== Rattus norvegicus Kif2b Kinesin-like protein KIF2B ==

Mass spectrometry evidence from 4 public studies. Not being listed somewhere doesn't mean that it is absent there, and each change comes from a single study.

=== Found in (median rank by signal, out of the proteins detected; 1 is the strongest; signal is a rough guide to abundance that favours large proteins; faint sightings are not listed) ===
- cerebral cortex  #920 of 3900 (1 study)
- testis  #2100 of 5600 (1 study)
- spermatids  #2300 of 4200 (1 study)
- spermatocytes  #2900 of 4300 (1 study)

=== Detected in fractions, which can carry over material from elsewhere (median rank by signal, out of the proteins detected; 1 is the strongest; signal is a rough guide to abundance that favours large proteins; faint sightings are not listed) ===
- spermatids, manchette  #240 of 1700 (1 study)

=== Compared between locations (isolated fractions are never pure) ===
- testis vs kidney, in Rattus norvegicus: quantified only in testis (n=4)